Itgb1bp2 Integrin beta 1 binding protein 2 (Predicted), Rattus norvegicus [D3ZW59]

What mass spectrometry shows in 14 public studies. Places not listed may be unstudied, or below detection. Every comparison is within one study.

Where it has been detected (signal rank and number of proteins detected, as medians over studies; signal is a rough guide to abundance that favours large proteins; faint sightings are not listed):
right atrium: #1500 of 5700 (1 study)
left ventricle: #1500 of 5400 (1 study)
left atrium: #1600 of 5600 (1 study)
right ventricle: #1500 of 5300 (1 study)
heart left ventricle: #1400 of 3300 (2 studies, 1300 to 1400)
heart: #2400 of 4600 (5 studies, 910 to 2700)
primitive heart tube: #3300 of 7100 (1 study)
cardiomyocytes: #2600 of 4000 (3 studies, 1800 to 2800)

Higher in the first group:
hearts of young Sprague-Dawley rats, males and females pooled; doxorubicin vs saline: 1.9× (n=6)
membrane-enriched fraction of rat L6 myoblast cell line differentiated into myotubes; 1 day of differentiation vs undifferentiated myoblasts: 2.5× (n=3)
membrane-enriched fraction of rat L6 myoblast cell line differentiated into myotubes; 3 days of differentiation vs undifferentiated myoblasts: 2.4× (n=3)
membrane-enriched fraction of rat L6 myoblast cell line differentiated into myotubes; 7-day myotubes vs undifferentiated myoblasts: 2.2× (n=3)